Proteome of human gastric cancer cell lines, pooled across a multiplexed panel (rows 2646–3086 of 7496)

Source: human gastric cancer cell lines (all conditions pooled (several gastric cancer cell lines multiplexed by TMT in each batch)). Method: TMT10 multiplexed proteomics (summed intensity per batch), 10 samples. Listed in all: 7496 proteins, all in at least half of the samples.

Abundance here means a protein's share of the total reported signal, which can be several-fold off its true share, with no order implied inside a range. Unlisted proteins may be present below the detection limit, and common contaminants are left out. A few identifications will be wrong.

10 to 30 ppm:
gene name	accession	name
AASDHPPT	Q9NRN7	L-aminoadipate-semialdehyde dehydrogenase-phosphopantetheinyl transferase
ABCC3	O15438	ATP-binding cassette sub-family C member 3
ABHD16A	O95870	Phosphatidylserine lipase ABHD16A
ACSS1	Q9NUB1	Acetyl-coenzyme A synthetase 2-like, mitochondrial
ACTG1	P63261	Actin, cytoplasmic 2
ADI1	Q9BV57	Acireductone dioxygenase
AKR7A3	O95154	Aldo-keto reductase family 7 member A3
ANKFY1	Q9P2R3	Rabankyrin-5
ANKHD1	Q8IWZ3	Ankyrin repeat and KH domain-containing protein 1
ANKLE2	Q86XL3	Ankyrin repeat and LEM domain-containing protein 2
ANO6	Q4KMQ2	Anoctamin-6
AP2S1	P53680	AP-2 complex subunit sigma
AP3M1	Q9Y2T2	AP-3 complex subunit mu-1
APOOL	Q6UXV4	MICOS complex subunit MIC27
ARFGAP1	Q8N6T3	ADP-ribosylation factor GTPase-activating protein 1
ARFGEF2	Q9Y6D5	Brefeldin A-inhibited guanine nucleotide-exchange protein 2
ARHGEF16	Q5VV41	Rho guanine nucleotide exchange factor 16
ARL3	P36405	ADP-ribosylation factor-like protein 3
ARMC10	Q8N2F6	Armadillo repeat-containing protein 10
ARRB1	P49407	Beta-arrestin-1
ASF1A	Q9Y294	Histone chaperone ASF1A
ATF1	P18846	Cyclic AMP-dependent transcription factor ATF-1
ATG3	Q9NT62	Ubiquitin-like-conjugating enzyme ATG3
ATP13A3	Q9H7F0	Polyamine-transporting ATPase 13A3
ATP5MJ	P56378	ATP synthase F(0) complex subunit j, mitochondrial
ATP6AP2	O75787	Renin receptor
ATP6V1D	Q9Y5K8	V-type proton ATPase subunit D
ATPAF1	Q5TC12	ATP synthase mitochondrial F1 complex assembly factor 1
ATXN2	Q99700	Ataxin-2
B4GALT1	P15291	Beta-1,4-galactosyltransferase 1
BAG3	O95817	BAG family molecular chaperone regulator 3
BAZ1A	Q9NRL2	Bromodomain adjacent to zinc finger domain protein 1A
BAZ2A	Q9UIF9	Bromodomain adjacent to zinc finger domain protein 2A
BCL2L13	Q9BXK5	Bcl-2-like protein 13
BET1	O15155	BET1 homolog
BID	P55957	BH3-interacting domain death agonist
BIN1	O00499	Myc box-dependent-interacting protein 1
BNIP1	Q12981	Vesicle transport protein SEC20
BPTF	Q12830	Nucleosome-remodeling factor subunit BPTF
BRD2	P25440	Bromodomain-containing protein 2
BRD3	Q15059	Bromodomain-containing protein 3
C11orf54	Q9H0W9	Ester hydrolase C11orf54
C9orf78	Q9NZ63	Splicing factor C9orf78
CANT1	Q8WVQ1	Soluble calcium-activated nucleotidase 1
CAPN5	O15484	Calpain-5
CARHSP1	Q9Y2V2	Calcium-regulated heat-stable protein 1
CARMIL1	Q5VZK9	F-actin-uncapping protein LRRC16A
CAVIN3	Q969G5	Caveolae-associated protein 3
CBFB	Q13951	Core-binding factor subunit beta
CCNK	O75909	Cyclin-K
CCNY	Q8ND76	Cyclin-Y
CCS	O14618	Copper chaperone for superoxide dismutase
CD109	Q6YHK3	CD109 antigen
CD2BP2	O95400	CD2 antigen cytoplasmic tail-binding protein 2
CD81	P60033	CD81 antigen
CDC40	O60508	Pre-mRNA-processing factor 17
CENPB	P07199	Major centromere autoantigen B
CEP290	O15078	Centrosomal protein of 290 kDa
CERS6	Q6ZMG9	Ceramide synthase 6
CETN2	P41208	Centrin-2
CFL2	Q9Y281	Cofilin-2
CHD1	O14646	Chromodomain-helicase-DNA-binding protein 1
CHMP1A	Q9HD42	Charged multivesicular body protein 1a
CIB1	Q99828	Calcium and integrin-binding protein 1
CLASP1	Q7Z460	CLIP-associating protein 1
CLASP2	O75122	CLIP-associating protein 2
CLCC1	Q96S66	Chloride channel CLIC-like protein 1
CLEC16A	Q2KHT3	Protein CLEC16A
CLNS1A	P54105	Methylosome subunit pICln
CLPTM1L	Q96KA5	Lipid scramblase CLPTM1L
CLU	P10909	Clusterin
CNOT3	O75175	CCR4-NOT transcription complex subunit 3
COIL	P38432	Coilin
COL1A1	P02452	Collagen alpha-1(I) chain
COL6A1	P12109	Collagen alpha-1(VI) chain
COPG2	Q9UBF2	Coatomer subunit gamma-2
COPS8	Q99627	COP9 signalosome complex subunit 8
COQ5	Q5HYK3	2-methoxy-6-polyprenyl-1,4-benzoquinol methylase, mitochondrial
COQ9	O75208	Ubiquinone biosynthesis protein COQ9, mitochondrial
CPSF4	O95639	Cleavage and polyadenylation specificity factor subunit 4
CRELD2	Q6UXH1	Protein disulfide isomerase CRELD2
CRK	P46108	Adapter molecule crk
CTSL	P07711	Procathepsin L
CTTNBP2NL	Q9P2B4	CTTNBP2 N-terminal-like protein
CWC22	Q9HCG8	Pre-mRNA-splicing factor CWC22 homolog
DCAF7	P61962	DDB1- and CUL4-associated factor 7
DCTN3	O75935	Dynactin subunit 3
DDX20	Q9UHI6	Probable ATP-dependent RNA helicase DDX20
DDX51	Q8N8A6	ATP-dependent RNA helicase DDX51
DDX52	Q9Y2R4	Probable ATP-dependent RNA helicase DDX52
DECR2	Q9NUI1	Peroxisomal 2,4-dienoyl-CoA reductase [(3E)-enoyl-CoA-producing]
DHRS4	Q9BTZ2	Dehydrogenase/reductase SDR family member 4
DHX29	Q7Z478	ATP-dependent RNA helicase DHX29
DIMT1	Q9UNQ2	Dimethyladenosine transferase
DIP2B	Q9P265	Disco-interacting protein 2 homolog B
DNAAF5	Q86Y56	Dynein axonemal assembly factor 5
DNAJB6	O75190	DnaJ homolog subfamily B member 6
DNAJC1	Q96KC8	DnaJ homolog subfamily C member 1
DPAGT1	Q9H3H5	UDP-N-acetylglucosamine--dolichyl-phosphate N-acetylglucosaminephosphotransferase
DPP4	P27487	Dipeptidyl peptidase 4
DPYSL3	Q14195	Dihydropyrimidinase-related protein 3
DRG2	P55039	Developmentally-regulated GTP-binding protein 2
DTD1	Q8TEA8	D-aminoacyl-tRNA deacylase 1
DYNLL2	Q96FJ2	Dynein light chain 2, cytoplasmic
EDC3	Q96F86	Enhancer of mRNA-decapping protein 3
EHD2	Q9NZN4	EH domain-containing protein 2
EIF2B3	Q9NR50	Translation initiation factor eIF2B subunit gamma
ENOPH1	Q9UHY7	Enolase-phosphatase E1
ENY2	Q9NPA8	Transcription and mRNA export factor ENY2
EPHB4	P54760	Ephrin type-B receptor 4
EPS15	P42566	Epidermal growth factor receptor substrate 15
EPS8L3	Q8TE67	Epidermal growth factor receptor kinase substrate 8-like protein 3
ERGIC3	Q9Y282	Endoplasmic reticulum-Golgi intermediate compartment protein 3
ERLEC1	Q96DZ1	Endoplasmic reticulum lectin 1
ETFDH	Q16134	Electron transfer flavoprotein-ubiquinone oxidoreductase, mitochondrial
EXOC1	Q9NV70	Exocyst complex component 1
EXOC2	Q96KP1	Exocyst complex component 2
EXOC3	O60645	Exocyst complex component 3
EXOC5	O00471	Exocyst complex component 5
EXOC7	Q9UPT5	Exocyst complex component 7
EXOSC1	Q9Y3B2	Exosome complex component CSL4
EXOSC2	Q13868	Exosome complex component RRP4
EXOSC4	Q9NPD3	Exosome complex component RRP41
EXOSC8	Q96B26	Exosome complex component RRP43
FAF1	Q9UNN5	FAS-associated factor 1
FAHD2A	Q96GK7	Oxaloacetate tautomerase FAHD2A, mitochondrial
FAM83B	Q5T0W9	Protein FAM83B
FAM91A1	Q658Y4	Protein FAM91A1
FAM98A	Q8NCA5	Protein FAM98A
FAR1	Q8WVX9	Fatty acyl-CoA reductase 1
FASTKD2	Q9NYY8	FAST kinase domain-containing protein 2, mitochondrial
FERMT1	Q9BQL6	Fermitin family homolog 1
FIS1	Q9Y3D6	Mitochondrial fission 1 protein
FNDC3A	Q9Y2H6	Fibronectin type-III domain-containing protein 3A
FOLR1	P15328	Folate receptor alpha
FOXRED1	Q96CU9	FAD-dependent oxidoreductase domain-containing protein 1
FUT8	Q9BYC5	Alpha-(1,6)-fucosyltransferase
GBE1	Q04446	1,4-alpha-glucan-branching enzyme
GDAP1	Q8TB36	Ganglioside-induced differentiation-associated protein 1
GHITM	Q9H3K2	Growth hormone-inducible transmembrane protein
GM2A	P17900	Ganglioside GM2 activator
GMPR2	Q9P2T1	GMP reductase 2
GNL3L	Q9NVN8	Guanine nucleotide-binding protein-like 3-like protein
GON7	Q9BXV9	EKC/KEOPS complex subunit GON7
GOPC	Q9HD26	Golgi-associated PDZ and coiled-coil motif-containing protein
GOSR2	O14653	Golgi SNAP receptor complex member 2
GPA33	Q99795	Cell surface A33 antigen
GPAA1	O43292	GPI-anchor transamidase component GPAA1
GPATCH4	Q5T3I0	G patch domain-containing protein 4
GPD1L	Q8N335	Glycerol-3-phosphate dehydrogenase 1-like protein
GPHN	Q9NQX3	Gephyrin
GPT2	Q8TD30	Alanine aminotransferase 2
GPX2	P18283	Glutathione peroxidase 2
GTF2H1	P32780	General transcription factor IIH subunit 1
GTF3C5	Q9Y5Q8	General transcription factor 3C polypeptide 5
GTPBP10	A4D1E9	GTP-binding protein 10
GYS1	P13807	Glycogen [starch] synthase, muscle
HAGH	Q16775	Hydroxyacylglutathione hydrolase, mitochondrial
HBS1L	Q9Y450	HBS1-like protein
HELLS	Q9NRZ9	Lymphoid-specific helicase
HEXIM1	O94992	Protein HEXIM1
HMG20A	Q9NP66	High mobility group protein 20A
HMGN3	Q15651	High mobility group nucleosome-binding domain-containing protein 3
HPDL	Q96IR7	4-hydroxyphenylpyruvate dioxygenase-like protein
HSPA2	P54652	Heat shock-related 70 kDa protein 2
HYPK	Q9NX55	Huntingtin-interacting protein K
IKBIP	Q70UQ0	Inhibitor of nuclear factor kappa-B kinase-interacting protein
ILKAP	Q9H0C8	Integrin-linked kinase-associated serine/threonine phosphatase 2C
IMP3	Q9NV31	U3 small nucleolar ribonucleoprotein protein IMP3
IMP4	Q96G21	U3 small nucleolar ribonucleoprotein protein IMP4
IMPDH1	P20839	Inosine-5'-monophosphate dehydrogenase 1
IMUP	Q9GZP8	Immortalization up-regulated protein
INTS13	Q9NVM9	Integrator complex subunit 13
IQGAP3	Q86VI3	Ras GTPase-activating-like protein IQGAP3
IRF2BP1	Q8IU81	Interferon regulatory factor 2-binding protein 1
IRGQ	Q8WZA9	Immunity-related GTPase family Q protein
ITGB5	P18084	Integrin beta-5
KDM2A	Q9Y2K7	Lysine-specific demethylase 2A
KDSR	Q06136	3-ketodihydrosphingosine reductase
KIF11	P52732	Kinesin-like protein KIF11
KIF13B	Q9NQT8	Kinesin-like protein KIF13B
KIF2A	O00139	Kinesin-like protein KIF2A
KIFC1	Q9BW19	Kinesin-like protein KIFC1
KLC2	Q9H0B6	Kinesin light chain 2
KMT2C	Q8NEZ4	Histone-lysine N-methyltransferase 2C
KNOP1	Q1ED39	Lysine-rich nucleolar protein 1
KYAT3	Q6YP21	Kynurenine--oxoglutarate transaminase 3
L1CAM	P32004	Neural cell adhesion molecule L1
LAMC2	Q13753	Laminin subunit gamma-2
LAMTOR3	Q9UHA4	Ragulator complex protein LAMTOR3
LANCL1	O43813	Glutathione S-transferase LANCL1
LDLR	P01130	Low-density lipoprotein receptor
LEO1	Q8WVC0	RNA polymerase-associated protein LEO1
LIMD1	Q9UGP4	LIM domain-containing protein 1
LIPA	P38571	Lysosomal acid lipase/cholesteryl ester hydrolase
LNPEP	Q9UIQ6	Leucyl-cystinyl aminopeptidase
LRRC40	Q9H9A6	Leucine-rich repeat-containing protein 40
LSM3	P62310	U6 snRNA-associated Sm-like protein LSm3
LSM7	Q9UK45	U6 snRNA-associated Sm-like protein LSm7
MAD1L1	Q9Y6D9	Mitotic spindle assembly checkpoint protein MAD1
MAD2L1	Q13257	Mitotic spindle assembly checkpoint protein MAD2A
MAGEA4	P43358	Melanoma-associated antigen 4
MAGEB2	O15479	Melanoma-associated antigen B2
MAGED2	Q9UNF1	Melanoma-associated antigen D2
MAK16	Q9BXY0	Protein MAK16 homolog
MAN1B1	Q9UKM7	Endoplasmic reticulum mannosyl-oligosaccharide 1,2-alpha-mannosidase
MAPK3	P27361	Mitogen-activated protein kinase 3
MCAT	Q8IVS2	Malonyl-CoA-acyl carrier protein transacylase, mitochondrial
MCFD2	Q8NI22	Multiple coagulation factor deficiency protein 2
MECP2	P51608	Methyl-CpG-binding protein 2
MED23	Q9ULK4	Mediator of RNA polymerase II transcription subunit 23
MGME1	Q9BQP7	Mitochondrial genome maintenance exonuclease 1
MICU1	Q9BPX6	Calcium uptake protein 1, mitochondrial
MMP14	P50281	Matrix metalloproteinase-14
MORC2	Q9Y6X9	ATPase MORC2
MORF4L1	Q9UBU8	Mortality factor 4-like protein 1
MPZL1	O95297	Myelin protein zero-like protein 1
MRPL14	Q6P1L8	Large ribosomal subunit protein uL14m
MRPL18	Q9H0U6	Large ribosomal subunit protein uL18m
MRPL2	Q5T653	Large ribosomal subunit protein uL2m
MRPL32	Q9BYC8	Large ribosomal subunit protein bL32m
MRPL41	Q8IXM3	Large ribosomal subunit protein mL41
MRPL42	Q9Y6G3	Large ribosomal subunit protein mL42
MRPL48	Q96GC5	Large ribosomal subunit protein mL48
MRPL53	Q96EL3	Large ribosomal subunit protein mL53
MRPL57	Q9BQC6	Large ribosomal subunit protein mL63
MRPS15	P82914	Small ribosomal subunit protein uS15m
MRPS18B	Q9Y676	Small ribosomal subunit protein mS40
MTCH1	Q9NZJ7	Mitochondrial carrier homolog 1
MTHFS	P49914	5-formyltetrahydrofolate cyclo-ligase
MTIF2	P46199	Translation initiation factor IF-2, mitochondrial
MTOR	P42345	Serine/threonine-protein kinase mTOR
MTPAP	Q9NVV4	Poly(A) RNA polymerase, mitochondrial
MVD	P53602	Diphosphomevalonate decarboxylase
NAA25	Q14CX7	N-alpha-acetyltransferase 25, NatB auxiliary subunit
NAGK	Q9UJ70	N-acetyl-D-glucosamine kinase
NARS2	Q96I59	Asparaginyl-tRNA synthetase
NCBP3	Q53F19	Nuclear cap-binding protein subunit 3
NCOR2	Q9Y618	Nuclear receptor corepressor 2
NDC1	Q9BTX1	Nucleoporin NDC1
NDUFAF4	Q9P032	NADH dehydrogenase [ubiquinone] 1 alpha subcomplex assembly factor 4
NDUFB3	O43676	NADH dehydrogenase [ubiquinone] 1 beta subcomplex subunit 3
NDUFB7	P17568	NADH dehydrogenase [ubiquinone] 1 beta subcomplex subunit 7
NELFA	Q9H3P2	Negative elongation factor A
NELFCD	Q8IXH7	Negative elongation factor C/D
NFKB1	P19838	Nuclear factor NF-kappa-B p105 subunit
NFKB2	Q00653	Nuclear factor NF-kappa-B p100 subunit
NFXL1	Q6ZNB6	NF-X1-type zinc finger protein NFXL1
NIF3L1	Q9GZT8	NIF3-like protein 1
NMD3	Q96D46	60S ribosomal export protein NMD3
NME3	Q13232	Nucleoside diphosphate kinase 3
NOL8	Q76FK4	Nucleolar protein 8
NOL9	Q5SY16	Polynucleotide 5'-hydroxyl-kinase NOL9
NOP10	Q9NPE3	H/ACA ribonucleoprotein complex subunit 3
NOVA2	Q9UNW9	RNA-binding protein Nova-2
NSD2	O96028	Histone-lysine N-methyltransferase NSD2
NT5C	Q8TCD5	5'(3')-deoxyribonucleotidase, cytosolic type
NT5C2	P49902	Cytosolic purine 5'-nucleotidase
NUP37	Q8NFH4	Nucleoporin Nup37
NUP58	Q9BVL2	Nucleoporin p58/p45
ODR4	Q5SWX8	Protein odr-4 homolog
OGA	O60502	Protein O-GlcNAcase
OPLAH	O14841	5-oxoprolinase
ORC4	O43929	Origin recognition complex subunit 4
OSTC	Q9NRP0	Oligosaccharyltransferase complex subunit OSTC
P3H1	Q32P28	Prolyl 3-hydroxylase 1
PAIP1	Q9H074	Polyadenylate-binding protein-interacting protein 1
PARL	Q9H300	Presenilin-associated rhomboid-like protein, mitochondrial
PATJ	Q8NI35	InaD-like protein
PATL1	Q86TB9	Protein PAT1 homolog 1
PAWR	Q96IZ0	PRKC apoptosis WT1 regulator protein
PBXIP1	Q96AQ6	Pre-B-cell leukemia transcription factor-interacting protein 1
PCID2	Q5JVF3	PCI domain-containing protein 2
PCYT2	Q99447	Ethanolamine-phosphate cytidylyltransferase
PDCL3	Q9H2J4	Phosducin-like protein 3
PELO	Q9BRX2	Protein pelota homolog
PEX19	P40855	Peroxisomal biogenesis factor 19
PEX3	P56589	Peroxisomal biogenesis factor 3
PFDN4	Q9NQP4	Prefoldin subunit 4
PFKFB2	O60825	6-phosphofructo-2-kinase/fructose-2,6-bisphosphatase 2
PGP	A6NDG6	Glycerol-3-phosphate phosphatase
PHC2	Q8IXK0	Polyhomeotic-like protein 2
PHF3	Q92576	PHD finger protein 3
PHKA1	P46020	Phosphorylase b kinase regulatory subunit alpha, skeletal muscle isoform
PHPT1	Q9NRX4	14 kDa phosphohistidine phosphatase
PI4K2A	Q9BTU6	Phosphatidylinositol 4-kinase type 2-alpha
PITHD1	Q9GZP4	PITH domain-containing protein 1
PLAUR	Q03405	Urokinase plasminogen activator surface receptor
PLBD2	Q8NHP8	Putative phospholipase B-like 2
PLEKHA5	Q9HAU0	Pleckstrin homology domain-containing family A member 5
PLIN4	Q96Q06	Perilipin-4
PLK1	P53350	Serine/threonine-protein kinase PLK1
PMVK	Q15126	Phosphomevalonate kinase
PNO1	Q9NRX1	RNA-binding protein PNO1
PNPO	Q9NVS9	Pyridoxine-5'-phosphate oxidase
POGLUT3	Q7Z4H8	Protein O-glucosyltransferase 3
POLD2	P49005	DNA polymerase delta subunit 2
POLD3	Q15054	DNA polymerase delta subunit 3
POLR2D	O15514	DNA-directed RNA polymerase II subunit RPB4
PPCS	Q9HAB8	Phosphopantothenate--cysteine ligase
PPFIA1	Q13136	Liprin-alpha-1
PPFIBP1	Q86W92	Liprin-beta-1
PPHLN1	Q8NEY8	Periphilin-1
PPP1CC	P36873	Serine/threonine-protein phosphatase PP1-gamma catalytic subunit
PPP1R13L	Q8WUF5	RelA-associated inhibitor
PPP1R1B	Q9UD71	Protein phosphatase 1 regulatory subunit 1B
PPP1R2/PPP1R2B	P41236	Protein phosphatase inhibitor 2
PPP4R2	Q9NY27	Serine/threonine-protein phosphatase 4 regulatory subunit 2
PPWD1	Q96BP3	Peptidylprolyl isomerase domain and WD repeat-containing protein 1
PRCP	P42785	Lysosomal Pro-X carboxypeptidase
PRKAG1	P54619	5'-AMP-activated protein kinase subunit gamma-1
PRKCI	P41743	Protein kinase C iota type
PRPF38A	Q8NAV1	Pre-mRNA-splicing factor 38A
PRPF38B	Q5VTL8	Pre-mRNA-splicing factor 38B
PRPSAP1	Q14558	Phosphoribosyl pyrophosphate synthase-associated protein 1
PSMB10	P40306	Proteasome subunit beta type-10
PSME3IP1	Q9GZU8	PSME3-interacting protein
PSPH	P78330	Phosphoserine phosphatase
PTK2	Q05397	Focal adhesion kinase 1
PTPN23	Q9H3S7	Tyrosine-protein phosphatase non-receptor type 23
PVR	P15151	Poliovirus receptor
PYCARD	Q9ULZ3	Apoptosis-associated speck-like protein containing a CARD
QDPR	P09417	Dihydropteridine reductase
RAB13	P51153	Ras-related protein Rab-13
RAB22A	Q9UL26	Ras-related protein Rab-22A
RAB3GAP1	Q15042	Rab3 GTPase-activating protein catalytic subunit
RAB5B	P61020	Ras-related protein Rab-5B
RABGAP1	Q9Y3P9	Rab GTPase-activating protein 1
RAD23A	P54725	UV excision repair protein RAD23 homolog A
RAD51	Q06609	DNA repair protein RAD51 homolog 1
RAP1A	P62834	Ras-related protein Rap-1A
RARS2	Q5T160	Probable arginine--tRNA ligase, mitochondrial
RBBP5	Q15291	Retinoblastoma-binding protein 5
RBFOX2/RBFOX1	O43251	RNA binding protein fox-1 homolog 2
RBM5	P52756	RNA-binding protein 5
RBM6	P78332	RNA-binding protein 6
RBP1	P09455	Retinol-binding protein 1
RCL1	Q9Y2P8	RNA 3'-terminal phosphate cyclase-like protein
RDH14	Q9HBH5	Retinol dehydrogenase 14
RELA	Q04206	Transcription factor p65
RHOC	P08134	Rho-related GTP-binding protein RhoC
RIC8A	Q9NPQ8	Chaperone Ric-8A
RIOX1	Q9H6W3	Ribosomal oxygenase 1
RNF13	O43567	E3 ubiquitin-protein ligase RNF13
RP2	O75695	Protein XRP2
RRAS	P10301	Ras-related protein R-Ras
RRP8	O43159	Ribosomal RNA-processing protein 8
RTCA	O00442	RNA 3'-terminal phosphate cyclase
RUSF1	Q96GQ5	RUS family member 1
SAR1B	Q9Y6B6	Small COPII coat GTPase SAR1B
SCARB1	Q8WTV0	Scavenger receptor class B member 1
SCO2	O43819	Protein SCO2 homolog, mitochondrial
SCYL2	Q6P3W7	SCY1-like protein 2
SDHC	Q99643	Succinate dehydrogenase cytochrome b560 subunit, mitochondrial
SEC24A	O95486	Protein transport protein Sec24A
SEC24B	O95487	Protein transport protein Sec24B
SEC61G	P60059	Protein transport protein Sec61 subunit gamma
SELENOF	O60613	Selenoprotein F
SEPHS1	P49903	Selenide, water dikinase 1
SEPTIN10	Q9P0V9	Septin-10
SETD3	Q86TU7	Actin-histidine N-methyltransferase
SH3GLB1	Q9Y371	Endophilin-B1
SH3KBP1	Q96B97	SH3 domain-containing kinase-binding protein 1
SHC1	P29353	SHC-transforming protein 1
SHMT1	P34896	Serine hydroxymethyltransferase, cytosolic
SIGMAR1	Q99720	Sigma non-opioid intracellular receptor 1
SLC12A7	Q9Y666	Solute carrier family 12 member 7
SLC25A12	O75746	Electrogenic aspartate/glutamate antiporter SLC25A12, mitochondrial
SLC27A2	O14975	Long-chain fatty acid transport protein 2
SLC30A1	Q9Y6M5	Proton-coupled zinc antiporter SLC30A1
SLC4A1AP	Q9BWU0	Kanadaptin
SLC7A1	P30825	High affinity cationic amino acid transporter 1
SLIT3	O75094	Slit homolog 3 protein
SLMAP	Q14BN4	Sarcolemmal membrane-associated protein
SMARCB1	Q12824	SWI/SNF-related matrix-associated actin-dependent regulator of chromatin subfamily B member 1
SMN1	Q16637	Survival motor neuron protein
SNAP29	O95721	Synaptosomal-associated protein 29
SNTB2	Q13425	Beta-2-syntrophin
SNX30	Q5VWJ9	Sorting nexin-30
SP140L	Q9H930	Nuclear body protein SP140-like protein
SPCS1	Q9Y6A9	Signal peptidase complex subunit 1
SPINT2	O43291	Kunitz-type protease inhibitor 2
SREK1	Q8WXA9	Splicing regulatory glutamine/lysine-rich protein 1
STK26	Q9P289	Serine/threonine-protein kinase 26
STXBP1	P61764	Syntaxin-binding protein 1
SULT1C2	O00338	Sulfotransferase 1C2
SVIL	O95425	Supervillin
SWAP70	Q9UH65	Switch-associated protein 70
TAGLN	Q01995	Transgelin
TBCE	Q15813	Tubulin-specific chaperone E
TFB2M	Q9H5Q4	Dimethyladenosine transferase 2, mitochondrial
THOC7	Q6I9Y2	THO complex subunit 7
TIGD1	Q96MW7	Tigger transposable element-derived protein 1
TIMM17B	O60830	Mitochondrial import inner membrane translocase subunit Tim17-B
TIMM23/TIMM23B	O14925	Mitochondrial import inner membrane translocase subunit Tim23
TIPRL	O75663	TIP41-like protein
TK1	P04183	Thymidine kinase, cytosolic
TLE3	Q04726	Transducin-like enhancer protein 3
TM9SF1	O15321	Transmembrane 9 superfamily member 1
TMEM106B	Q9NUM4	Transmembrane protein 106B
TMEM41B	Q5BJD5	Transmembrane protein 41B
TMTC3	Q6ZXV5	Protein O-mannosyl-transferase TMTC3
TNS3	Q68CZ2	Tensin-3
TOR1AIP2	Q8NFQ8	Torsin-1A-interacting protein 2
TPMT	P51580	Thiopurine S-methyltransferase
TRIP10	Q15642	Cdc42-interacting protein 4
TRIP6	Q15654	Thyroid receptor-interacting protein 6
TRIR	Q9BQ61	Telomerase RNA component interacting RNase
TRMT1L	Q7Z2T5	tRNA (guanine(27)-N(2))-dimethyltransferase
TSG101	Q99816	Tumor susceptibility gene 101 protein
TSPAN3	O60637	Tetraspanin-3
TSTD1	Q8NFU3	Thiosulfate:glutathione sulfurtransferase
TUBB8	Q3ZCM7	Tubulin beta-8 chain
TUBG1/TUBG2	P23258	Tubulin gamma-1 chain
TXLNG	Q9NUQ3	Gamma-taxilin
UBE2Z	Q9H832	Ubiquitin-conjugating enzyme E2 Z
UBE3A	Q05086	Ubiquitin-protein ligase E3A
UBL5	Q9BZL1	Ubiquitin-like protein 5
UBLCP1	Q8WVY7	Ubiquitin-like domain-containing CTD phosphatase 1
UBQLN4	Q9NRR5	Ubiquilin-4
UBXN7	O94888	UBX domain-containing protein 7
UFSP2	Q9NUQ7	Ufm1-specific protease 2
UNC79	Q9P2D8	Protein unc-79 homolog
UQCC2	Q9BRT2	Ubiquinol-cytochrome c reductase complex assembly factor 2
URB1	O60287	Nucleolar pre-ribosomal-associated protein 1
UROD	P06132	Uroporphyrinogen decarboxylase
USP15	Q9Y4E8	Ubiquitin carboxyl-terminal hydrolase 15
USP8	P40818	Ubiquitin carboxyl-terminal hydrolase 8
UTP11	Q9Y3A2	Probable U3 small nucleolar RNA-associated protein 11
UTP25	Q68CQ4	U3 small nucleolar RNA-associated protein 25 homolog
VIRMA	Q69YN4	Protein virilizer homolog
VPS25	Q9BRG1	Vacuolar protein-sorting-associated protein 25
VPS45	Q9NRW7	Vacuolar protein sorting-associated protein 45
VPS4A	Q9UN37	Vacuolar protein sorting-associated protein 4A
VTI1B	Q9UEU0	Vesicle transport through interaction with t-SNAREs homolog 1B
WASHC2A	Q641Q2	WASH complex subunit 2A
WDR77	Q9BQA1	Methylosome protein WDR77
YES1	P07947	Tyrosine-protein kinase Yes
YIPF3	Q9GZM5	Protein YIPF3
ZNF581	Q9P0T4	Zinc finger protein 581
ZNF622	Q969S3	Cytoplasmic 60S subunit biogenesis factor ZNF622